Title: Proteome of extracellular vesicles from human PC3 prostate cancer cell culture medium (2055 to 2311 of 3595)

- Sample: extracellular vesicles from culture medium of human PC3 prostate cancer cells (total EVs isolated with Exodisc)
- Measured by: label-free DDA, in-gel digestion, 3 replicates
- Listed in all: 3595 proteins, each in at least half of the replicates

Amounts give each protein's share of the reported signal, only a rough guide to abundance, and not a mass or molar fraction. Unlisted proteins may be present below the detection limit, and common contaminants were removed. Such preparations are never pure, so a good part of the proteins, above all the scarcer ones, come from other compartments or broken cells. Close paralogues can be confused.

RRP8 (Ribosomal RNA-processing protein 8): 28 ppm, known location: nucleus and nucleolus; GAK (Cyclin-G-associated kinase): 28 ppm, known location: cytoplasm and perinuclear region; AP3B1 (AP-3 complex subunit beta-1): 28 ppm, known location: cytoplasmic vesicle and clathrin-coated vesicle membrane; GDPGP1 (GDP-D-glucose phosphorylase 1): 28 ppm, known location: cytoplasm; TMOD3 (Tropomodulin-3): 28 ppm, known location: cytoplasm and cytoskeleton; TRIP12 (E3 ubiquitin-protein ligase TRIP12): 28 ppm, known location: nucleus and nucleoplasm; PLCB4 (1-phosphatidylinositol 4,5-bisphosphate phosphodiesterase beta-4): 28 ppm, known location: cell membrane; TMCO1 (Calcium load-activated calcium channel): 28 ppm, known location: endoplasmic reticulum and Golgi; HNRNPUL1 (Heterogeneous nuclear ribonucleoprotein U-like protein 1): 28 ppm, known location: nucleus.
THOC3 (THO complex subunit 3): 28 ppm, known location: nucleus; CALCOCO2 (Calcium-binding and coiled-coil domain-containing protein 2): 28 ppm, detected in 2 of 3, known location: cytoplasm and perinuclear region; PSMF1 (Proteasome inhibitor PI31 subunit): 28 ppm, known location: cytoplasm and endoplasmic reticulum; TTC4 (Tetratricopeptide repeat protein 4): 27 ppm, known location: nucleus and nucleoplasm; ETNK1 (Ethanolamine kinase 1): 27 ppm, known location: cytoplasm; PFKFB4 (6-phosphofructo-2-kinase/fructose-2,6-bisphosphatase 4): 27 ppm; SUCLA2 (Succinate--CoA ligase [ADP-forming] subunit beta, mitochondrial): 27 ppm, known location: mitochondrion; STX5 (Syntaxin-5): 27 ppm, known location: endoplasmic reticulum and Golgi; CD2AP (CD2-associated protein): 27 ppm, known location: cytoplasm and cytoskeleton.
ARFIP1 (Arfaptin-1): 27 ppm, known location: Golgi; MRPS34 (Small ribosomal subunit protein mS34): 27 ppm, known location: mitochondrion; SNX4 (Sorting nexin-4): 27 ppm, known location: early endosome membrane; PCSK6 (Proprotein convertase subtilisin/kexin type 6): 27 ppm, known location: secreted and endoplasmic reticulum; NDST1 (Bifunctional heparan sulfate N-deacetylase/N-sulfotransferase 1): 27 ppm, known location: Golgi; HS3ST1 (Heparan sulfate glucosamine 3-O-sulfotransferase 1): 27 ppm, detected in 2 of 3, known location: Golgi; DCTN4 (Dynactin subunit 4): 27 ppm, known location: cytoplasm and cytoskeleton; ACIN1 (Apoptotic chromatin condensation inducer in the nucleus): 27 ppm, known location: nucleus and nucleoplasm; DBN1 (Drebrin): 27 ppm, known location: cytoplasm and cell projection.
RAB5A (Ras-related protein Rab-5A): 27 ppm, detected in 2 of 3, known location: cell membrane and early endosome membrane; ATP6V0D1 (V-type proton ATPase subunit d 1): 27 ppm, known location: membrane and lysosome; COMMD2 (COMM domain-containing protein 2): 27 ppm, known location: cytoplasm; RPS6KA5 (Ribosomal protein S6 kinase alpha-5): 27 ppm, known location: nucleus and cytoplasm; DIS3 (Exosome complex exonuclease RRP44): 27 ppm, known location: cytoplasm and nucleus; PIAS2 (E3 SUMO-protein ligase PIAS2): 27 ppm, known location: nucleus and pml body; CIT (Citron Rho-interacting kinase): 27 ppm, known location: cytoplasm; BIRC6 (Dual E2 ubiquitin-conjugating enzyme/E3 ubiquitin-protein ligase BIRC6): 27 ppm, known location: Golgi and endosome; HDAC1 (Histone deacetylase 1): 27 ppm, known location: nucleus.
CPSF2 (Cleavage and polyadenylation specificity factor subunit 2): 27 ppm, known location: nucleus; NIPSNAP3A (Protein NipSnap homolog 3A): 27 ppm, known location: cytoplasm and cytosol; LARP4 (La-related protein 4): 27 ppm, known location: cytoplasm and stress granule; RPS27 (Small ribosomal subunit protein eS27): 27 ppm, known location: cytoplasm and nucleus; CSNK1A1 (Casein kinase I isoform alpha): 27 ppm, known location: cytoplasm and cytoskeleton; KIF21A (Kinesin-like protein KIF21A): 27 ppm, known location: cytoplasm and cytoskeleton; IQGAP2 (Ras GTPase-activating-like protein IQGAP2): 27 ppm; ELAVL4 (ELAV-like protein 4): 27 ppm, known location: cytoplasm and perikaryon; ARL2 (ADP-ribosylation factor-like protein 2): 27 ppm, known location: mitochondrion and cytoplasm.
DEFA1 (Neutrophil defensin 1): 27 ppm, known location: secreted; TAP1 (Antigen peptide transporter 1): 26 ppm, known location: endoplasmic reticulum; TRUB1 (Pseudouridylate synthase TRUB1): 26 ppm, detected in 2 of 3, known location: nucleus and cytoplasm; MSI2 (RNA-binding protein Musashi homolog 2): 26 ppm, known location: cytoplasm; TOM1L1 (TOM1-like protein 1): 26 ppm, known location: Golgi and endosome membrane; PTDSS1 (Phosphatidylserine synthase 1): 26 ppm, known location: endoplasmic reticulum; KDM3B (Lysine-specific demethylase 3B): 26 ppm, known location: nucleus; COPS3 (COP9 signalosome complex subunit 3): 26 ppm, known location: cytoplasm and nucleus; HMGCS2 (Hydroxymethylglutaryl-CoA synthase, mitochondrial): 26 ppm, known location: mitochondrion.
ERCC4 (DNA repair endonuclease XPF): 26 ppm, known location: nucleus and chromosome; PAK2 (Serine/threonine-protein kinase PAK 2): 26 ppm, known location: cytoplasm and nucleus; TBL1XR1 (F-box-like/WD repeat-containing protein TBL1XR1): 26 ppm, known location: nucleus; HEBP2 (Heme-binding protein 2): 26 ppm, known location: cytoplasm and mitochondrion; LTN1 (E3 ubiquitin-protein ligase listerin): 26 ppm, known location: cytoplasm and cytosol; SHPK (Sedoheptulokinase): 26 ppm, detected in 2 of 3, known location: cytoplasm; WDR36 (WD repeat-containing protein 36): 26 ppm, known location: nucleus and nucleolus; MRE11 (Double-strand break repair protein MRE11): 26 ppm, known location: nucleus and chromosome; CORO1A (Coronin-1A): 26 ppm, known location: cytoplasm and cytoskeleton.
RER1 (Protein RER1): 26 ppm, detected in 2 of 3, known location: Golgi; PLRG1 (Pleiotropic regulator 1): 26 ppm, known location: nucleus; NCDN (Neurochondrin): 26 ppm, known location: cytoplasm and cytosol; HID1 (Protein HID1): 26 ppm, known location: cytoplasm and Golgi; GASK1B (Golgi-associated kinase 1B): 26 ppm, known location: Golgi; NEU1 (Sialidase-1): 26 ppm, known location: lysosome and cell membrane; SPTLC2 (Serine palmitoyltransferase 2): 26 ppm, known location: endoplasmic reticulum; WLS (Protein wntless homolog): 26 ppm, known location: Golgi and cytoplasmic vesicle membrane; PTPRS (Receptor-type tyrosine-protein phosphatase S): 26 ppm, known location: cell membrane and cell projection.
INHBB (Inhibin beta B chain): 26 ppm, known location: secreted; LAMC2 (Laminin subunit gamma-2): 26 ppm, known location: secreted and extracellular space; PPM1G (Protein phosphatase 1G): 26 ppm, known location: cytoplasm and membrane; FAM98B (Protein FAM98B): 26 ppm, known location: nucleus and cytoplasm; EIF4B (Eukaryotic translation initiation factor 4B): 25 ppm; APLP2 (Amyloid beta precursor like protein 2): 25 ppm, known location: cell membrane and nucleus; RFX1 (MHC class II regulatory factor RFX1): 25 ppm, known location: nucleus; ZFYVE27 (Protrudin): 25 ppm, known location: recycling endosome membrane and endoplasmic reticulum; GATAD2A (Transcriptional repressor p66-alpha): 25 ppm, detected in 2 of 3, known location: nucleus and chromosome.
ATG9A (Autophagy-related protein 9A): 25 ppm, known location: preautophagosomal structure membrane and cytoplasmic vesicle; DHX36 (ATP-dependent DNA/RNA helicase DHX36): 25 ppm, known location: nucleus and cytoplasm; HBS1L (HBS1-like protein): 25 ppm, known location: cytoplasm; DDX47 (Probable ATP-dependent RNA helicase DDX47): 25 ppm, known location: nucleus and nucleolus; TBL2 (Transducin beta-like protein 2): 25 ppm; CIAO1 (Probable cytosolic iron-sulfur protein assembly protein CIAO1): 25 ppm, known location: cytoplasm; OXCT1 (Succinyl-CoA:3-ketoacid coenzyme A transferase 1, mitochondrial): 25 ppm, known location: mitochondrion; TEX10 (Testis-expressed protein 10): 25 ppm, known location: nucleus and nucleoplasm; MAGT1 (Dolichyl-diphosphooligosaccharide--protein glycosyltransferase subunit MAGT1): 25 ppm, known location: cell membrane and endoplasmic reticulum.
RPF2 (Ribosome production factor 2 homolog): 25 ppm, known location: nucleus and nucleolus; HOOK1 (Protein Hook homolog 1): 25 ppm, known location: cytoplasm and cytoskeleton; ME2 (NAD-dependent malic enzyme, mitochondrial): 25 ppm, known location: mitochondrion; ALG5 (Dolichyl-phosphate beta-glucosyltransferase): 25 ppm, known location: endoplasmic reticulum; GPX4 (Phospholipid hydroperoxide glutathione peroxidase GPX4): 25 ppm, known location: mitochondrion and cytoplasm; MMAA (Methylmalonic aciduria type A protein, mitochondrial): 25 ppm, known location: mitochondrion and cytoplasm; IPO4 (Importin-4): 25 ppm, known location: cytoplasm and nucleus; DOCK5 (Dedicator of cytokinesis protein 5): 25 ppm, known location: cytoplasm and cell membrane; BRAT1 (Integrator complex assembly factor BRAT1): 25 ppm, known location: nucleus and cytoplasm.
HADH (Hydroxyacyl-coenzyme A dehydrogenase, mitochondrial): 25 ppm, known location: mitochondrion; ERAP2 (Endoplasmic reticulum aminopeptidase 2): 25 ppm, known location: endoplasmic reticulum; WDR5 (WD repeat-containing protein 5): 25 ppm, known location: nucleus; TBCA (Tubulin-specific chaperone A): 25 ppm, known location: cytoplasm and cytoskeleton; NUP153 (Nuclear pore complex protein Nup153): 25 ppm, detected in 2 of 3, known location: nucleus and nuclear pore complex; POFUT2 (GDP-fucose protein O-fucosyltransferase 2): 25 ppm, known location: endoplasmic reticulum and Golgi; VPS18 (Vacuolar protein sorting-associated protein 18 homolog): 25 ppm, known location: late endosome membrane and lysosome; PRUNE1 (Exopolyphosphatase PRUNE1): 25 ppm, known location: cytoplasm and nucleus; USP39 (Ubiquitin carboxyl-terminal hydrolase 39): 25 ppm, known location: nucleus.
REEP6 (Receptor expression-enhancing protein 6): 25 ppm, detected in 2 of 3, known location: endoplasmic reticulum and cytoplasmic vesicle; LRRC47 (Leucine-rich repeat-containing protein 47): 25 ppm; GPC4 (Glypican-4): 25 ppm, detected in 2 of 3, known location: cell membrane and secreted; KIF2A (Kinesin-like protein KIF2A): 25 ppm, known location: cytoplasm and cytoskeleton; ARPC5L (Actin-related protein 2/3 complex subunit 5-like protein): 25 ppm, detected in 2 of 3, known location: cytoplasm and cytoskeleton; RICTOR (Rapamycin-insensitive companion of mTOR): 24 ppm, known location: cell membrane and endoplasmic reticulum; USP10 (Ubiquitin carboxyl-terminal hydrolase 10): 24 ppm, known location: cytoplasm and nucleus; GIT1 (ARF GTPase-activating protein GIT1): 24 ppm, detected in 2 of 3, known location: cytoplasm and synapse; DOCK4 (Dedicator of cytokinesis protein 4): 24 ppm, known location: cell membrane and cell projection.
EMC3 (ER membrane protein complex subunit 3): 24 ppm, known location: endoplasmic reticulum; SEC24B (Protein transport protein Sec24B): 24 ppm, known location: cytoplasmic vesicle and copii-coated vesicle membrane; RAB35 (Ras-related protein Rab-35): 24 ppm, known location: cell membrane and membrane; LARS2 (Leucine--tRNA ligase, mitochondrial): 24 ppm, known location: mitochondrion; PTGR2 (Prostaglandin reductase 2): 24 ppm, known location: cytoplasm; RRP1 (Ribosomal RNA processing protein 1 homolog A): 24 ppm, known location: nucleus and nucleolus; EPB41L1 (Band 4.1-like protein 1): 24 ppm, detected in 2 of 3, known location: cytoplasm and cytoskeleton; RAB23 (Ras-related protein Rab-23): 24 ppm, known location: cell membrane and cytoplasm; EXOSC2 (Exosome complex component RRP4): 24 ppm, known location: cytoplasm and nucleus.
PLEK (Pleckstrin): 24 ppm; ATRN (Attractin): 24 ppm, known location: cell membrane and secreted; WDR43 (WD repeat-containing protein 43): 24 ppm, known location: nucleus and nucleolus; NARS2 (Asparaginyl-tRNA synthetase): 24 ppm, known location: mitochondrion; LRRC20 (Leucine-rich repeat-containing protein 20): 24 ppm; AGK (Acylglycerol kinase, mitochondrial): 24 ppm, known location: mitochondrion; PDK3 ([Pyruvate dehydrogenase (acetyl-transferring)] kinase isozyme 3, mitochondrial): 24 ppm, known location: mitochondrion; BCCIP (BRCA2 and CDKN1A-interacting protein): 24 ppm, known location: nucleus and cytoplasm; WASHC4 (WASH complex subunit 4): 24 ppm, known location: early endosome.
KPNA6 (Importin subunit alpha-7): 24 ppm, detected in 2 of 3; GCLC (Glutamate--cysteine ligase catalytic subunit): 24 ppm; GRN (Progranulin): 24 ppm, known location: secreted and lysosome; ADRM1 (Proteasomal ubiquitin receptor ADRM1): 24 ppm, detected in 2 of 3, known location: cytoplasm and nucleus; COG4 (Conserved oligomeric Golgi complex subunit 4): 24 ppm, known location: cytoplasm and cytosol; TMED5 (Transmembrane emp24 domain-containing protein 5): 24 ppm, detected in 2 of 3, known location: endoplasmic reticulum and Golgi; GPRC5C (G-protein coupled receptor family C group 5 member C): 24 ppm, detected in 2 of 3, known location: cell membrane and cytoplasmic vesicle membrane; TSPAN14 (Tetraspanin-14): 24 ppm, known location: cell membrane; NLE1 (Notchless protein homolog 1): 24 ppm, detected in 2 of 3, known location: nucleus and nucleolus.
LUC7L3 (Luc7-like protein 3): 24 ppm, known location: nucleus; AARS2 (Alanine--tRNA ligase, mitochondrial): 23 ppm, known location: mitochondrion; ESYT2 (Extended synaptotagmin-2): 23 ppm, known location: cell membrane and endoplasmic reticulum; SPOCK1 (Testican-1): 23 ppm, known location: secreted and extracellular space; EML2 (Echinoderm microtubule-associated protein-like 2): 23 ppm, known location: cytoplasm and cytoskeleton; ELMOD2 (ELMO domain-containing protein 2): 23 ppm; SIRT2 (NAD-dependent protein deacetylase sirtuin-2): 23 ppm, known location: nucleus and cytoplasm; RAI14 (Ankycorbin): 23 ppm, known location: cytoplasm and cytoskeleton; RBM34 (RNA-binding protein 34): 23 ppm, known location: nucleus and nucleolus.
ESRP2 (Epithelial splicing regulatory protein 2): 23 ppm, known location: nucleus; FCSK (L-fucose kinase): 23 ppm; PLIN3 (Perilipin-3): 23 ppm, known location: lipid droplet and endosome membrane; MGAT5 (Alpha-1,6-mannosylglycoprotein 6-beta-N-acetylglucosaminyltransferase A): 23 ppm, known location: Golgi and secreted; EMC2 (ER membrane protein complex subunit 2): 23 ppm, detected in 2 of 3, known location: endoplasmic reticulum; EXOC2 (Exocyst complex component 2): 23 ppm, known location: midbody and midbody ring; SEMA7A (Semaphorin-7A): 23 ppm, known location: cell membrane; AGR2 (Anterior gradient protein 2 homolog): 23 ppm, detected in 2 of 3, known location: secreted and endoplasmic reticulum; H2AC4 (Histone H2A type 1-B/E): 23 ppm, known location: nucleus and chromosome.
SQSTM1 (Sequestosome-1): 23 ppm, known location: cytoplasmic vesicle and autophagosome; SMU1 (WD40 repeat-containing protein SMU1): 23 ppm, known location: cytoplasm and nucleus; ABHD12 (Lysophosphatidylserine lipase ABHD12): 23 ppm, known location: endoplasmic reticulum; OXSM (3-oxoacyl-[acyl-carrier-protein] synthase, mitochondrial): 23 ppm, known location: mitochondrion; SEL1L (Protein sel-1 homolog 1): 23 ppm, known location: endoplasmic reticulum; HMCES (Abasic site processing protein HMCES): 23 ppm, detected in 2 of 3, known location: chromosome; NDUFAF1 (Complex I intermediate-associated protein 30, mitochondrial): 23 ppm, known location: mitochondrion; FTL (Ferritin light chain): 22 ppm, known location: cytoplasmic vesicle and autophagosome; NEO1 (Neogenin): 22 ppm, known location: cell membrane.
PPM1A (Protein phosphatase 1A): 22 ppm, known location: nucleus and cytoplasm; PRMT7 (Protein arginine N-methyltransferase 7): 22 ppm, known location: cytoplasm and cytosol; FASTKD2 (FAST kinase domain-containing protein 2, mitochondrial): 22 ppm, known location: mitochondrion; POU2F1 (POU domain, class 2, transcription factor 1): 22 ppm, known location: nucleus; DHX16 (Pre-mRNA-splicing factor ATP-dependent RNA helicase DHX16): 22 ppm, known location: nucleus and nucleoplasm; CEP131 (Centrosomal protein of 131 kDa): 22 ppm, known location: cytoplasm and cytoskeleton; PLCB3 (1-phosphatidylinositol 4,5-bisphosphate phosphodiesterase beta-3): 22 ppm, detected in 2 of 3, known location: cytoplasm and membrane; PITHD1 (PITH domain-containing protein 1): 22 ppm, known location: cytoplasm; DIDO1 (Death-inducer obliterator 1): 22 ppm, detected in 2 of 3, known location: cytoplasm and nucleus.
PIP4K2C (Phosphatidylinositol 5-phosphate 4-kinase type-2 gamma): 22 ppm, known location: endoplasmic reticulum and cytoplasm; DARS2 (Aspartate--tRNA ligase, mitochondrial): 22 ppm, known location: mitochondrion; CHM (Rab proteins geranylgeranyltransferase component A 1): 22 ppm, known location: cytoplasm and cytosol; IL18 (Interleukin-18): 22 ppm, detected in 2 of 3, known location: cytoplasm and cytosol; COPS8 (COP9 signalosome complex subunit 8): 22 ppm, known location: cytoplasm and nucleus; PMM2 (Phosphomannomutase 2): 22 ppm, known location: cytoplasm; CLYBL (Citramalyl-CoA lyase, mitochondrial): 22 ppm, detected in 2 of 3, known location: mitochondrion; SNX8 (Sorting nexin-8): 22 ppm, known location: early endosome membrane; HPCAL1 (Hippocalcin-like protein 1): 22 ppm, known location: membrane.
CHP1 (Calcineurin B homologous protein 1): 22 ppm, known location: nucleus and cytoplasm; DNAJA3 (DnaJ homolog subfamily A member 3, mitochondrial): 22 ppm, known location: mitochondrion and cytoplasm; RRAGA (Ras-related GTP-binding protein A): 22 ppm, known location: cytoplasm and nucleus; MAP2K3 (Dual specificity mitogen-activated protein kinase kinase 3): 22 ppm; RPAP1 (RNA polymerase II-associated protein 1): 22 ppm, known location: nucleus; SRSF3 (Serine/arginine-rich splicing factor 3): 22 ppm, known location: nucleus and cytoplasm; NAE1 (NEDD8-activating enzyme E1 regulatory subunit): 22 ppm, known location: cell membrane; CTBS (Di-N-acetylchitobiase): 22 ppm, known location: lysosome; TOR1AIP1 (Torsin-1A-interacting protein 1): 22 ppm, known location: nucleus.
STBD1 (Starch-binding domain-containing protein 1): 22 ppm, known location: preautophagosomal structure membrane and endoplasmic reticulum; TMED1 (Transmembrane emp24 domain-containing protein 1): 22 ppm, known location: cell membrane and endoplasmic reticulum; NOL6 (Nucleolar protein 6): 22 ppm, known location: nucleus and nucleolus; ITPRID2 (Protein ITPRID2): 22 ppm, known location: cytoplasm; EBNA1BP2 (Probable rRNA-processing protein EBP2): 22 ppm, known location: nucleus and nucleolus; MRPL24 (Large ribosomal subunit protein uL24m): 22 ppm, known location: mitochondrion; CAPZA2 (F-actin-capping protein subunit alpha-2): 22 ppm, detected in 2 of 3; NDUFC2 (NADH dehydrogenase [ubiquinone] 1 subunit C2): 22 ppm, known location: mitochondrion; PURA (Transcriptional activator protein Pur-alpha): 21 ppm, known location: nucleus.
NFKB1 (Nuclear factor NF-kappa-B p105 subunit): 21 ppm, known location: cytoplasm and nucleus; CPE (Carboxypeptidase E): 21 ppm, known location: cytoplasmic vesicle and secretory vesicle; LIMA1 (LIM domain and actin-binding protein 1): 21 ppm, known location: cytoplasm and cell junction; CPSF7 (Cleavage and polyadenylation specificity factor subunit 7): 21 ppm, known location: nucleus and cytoplasm; HAT1 (Histone acetyltransferase type B catalytic subunit): 21 ppm, known location: nucleus and mitochondrion; RHEB (GTP-binding protein Rheb): 21 ppm, detected in 2 of 3, known location: endomembrane system and lysosome; SYNE2 (Nesprin-2): 21 ppm, known location: nucleus and sarcoplasmic reticulum membrane; FAM169A (Soluble lamin-associated protein of 75 kDa): 21 ppm, known location: nucleus; ARG2 (Arginase-2, mitochondrial): 21 ppm, detected in 2 of 3, known location: mitochondrion.
SARNP (SAP domain-containing ribonucleoprotein): 21 ppm, known location: nucleus; COG5 (Conserved oligomeric Golgi complex subunit 5): 21 ppm, known location: cytoplasm and cytosol; DUSP3 (Dual specificity protein phosphatase 3): 21 ppm, known location: nucleus and cytoplasm; CDC42BPA (Serine/threonine-protein kinase MRCK alpha): 21 ppm, known location: cytoplasm and cell projection; LARP7 (La-related protein 7): 21 ppm, detected in 2 of 3, known location: nucleus and nucleoplasm; COASY (Bifunctional coenzyme A synthase): 21 ppm, known location: cytoplasm and mitochondrion; LSM14A (Protein LSM14 homolog A): 21 ppm, known location: cytoplasm and p-body; AP3M1 (AP-3 complex subunit mu-1): 21 ppm, known location: Golgi and cytoplasmic vesicle membrane; SEMA3C (Semaphorin-3C): 21 ppm, known location: secreted.
PPT1 (Palmitoyl-protein thioesterase 1): 21 ppm, detected in 2 of 3, known location: lysosome and secreted; SF3A3 (Splicing factor 3A subunit 3): 21 ppm, known location: nucleus; CARS2 (Probable cysteine--tRNA ligase, mitochondrial): 21 ppm, known location: mitochondrion; UBE2V2 (Ubiquitin-conjugating enzyme E2 variant 2): 21 ppm; GCC2 (GRIP and coiled-coil domain-containing protein 2): 21 ppm, known location: cytoplasm and Golgi; CPSF3 (Cleavage and polyadenylation specificity factor subunit 3): 21 ppm, known location: nucleus; NMD3 (60S ribosomal export protein NMD3): 21 ppm, known location: cytoplasm and nucleus; SSU72 (RNA polymerase II subunit A C-terminal domain phosphatase SSU72): 21 ppm, known location: nucleus and cytoplasm; EIF3K (Eukaryotic translation initiation factor 3 subunit K): 21 ppm, detected in 2 of 3, known location: nucleus and cytoplasm.
RPP30 (Ribonuclease P protein subunit p30): 21 ppm, known location: nucleus and nucleolus; NCOA5 (Nuclear receptor coactivator 5): 21 ppm, known location: nucleus; TAP2 (Antigen peptide transporter 2): 21 ppm, known location: endoplasmic reticulum; PWP1 (Periodic tryptophan protein 1 homolog): 21 ppm, known location: nucleus and nucleolus; SLC1A4 (Neutral amino acid transporter A): 21 ppm, known location: membrane and melanosome; PCCA (Propionyl-CoA carboxylase alpha chain, mitochondrial): 21 ppm, known location: mitochondrion; SNRPA (U1 small nuclear ribonucleoprotein A): 21 ppm, known location: nucleus; MAN1A2 (Mannosyl-oligosaccharide 1,2-alpha-mannosidase IB): 21 ppm, detected in 2 of 3, known location: Golgi; ELAC2 (Zinc phosphodiesterase ELAC protein 2): 21 ppm, known location: mitochondrion and nucleus.
PNPLA6 (Patatin-like phospholipase domain-containing protein 6): 21 ppm, known location: endoplasmic reticulum; ACOT9 (Acyl-coenzyme A thioesterase 9, mitochondrial): 21 ppm, detected in 2 of 3, known location: mitochondrion; PRPF3 (U4/U6 small nuclear ribonucleoprotein Prp3): 21 ppm, detected in 2 of 3, known location: nucleus; DNAJC10 (DnaJ homolog subfamily C member 10): 20 ppm, known location: endoplasmic reticulum; GCLM (Glutamate--cysteine ligase regulatory subunit): 20 ppm, detected in 2 of 3; EPM2AIP1 (EPM2A-interacting protein 1): 20 ppm, known location: endoplasmic reticulum; POLR1E (DNA-directed RNA polymerase I subunit RPA49): 20 ppm, detected in 2 of 3, known location: nucleus and nucleolus; MRPL44 (Large ribosomal subunit protein mL44): 20 ppm, known location: mitochondrion; CD81 (CD81 antigen): 20 ppm, known location: cell membrane and basolateral cell membrane.
TTYH2 (Protein tweety homolog 2): 20 ppm, known location: cell membrane; TPMT (Thiopurine S-methyltransferase): 20 ppm, known location: cytoplasm; SLK (STE20-like serine/threonine-protein kinase): 20 ppm, known location: cytoplasm; NEK9 (Serine/threonine-protein kinase Nek9): 20 ppm, known location: cytoplasm and nucleus; MRPS15 (Small ribosomal subunit protein uS15m): 20 ppm, known location: mitochondrion.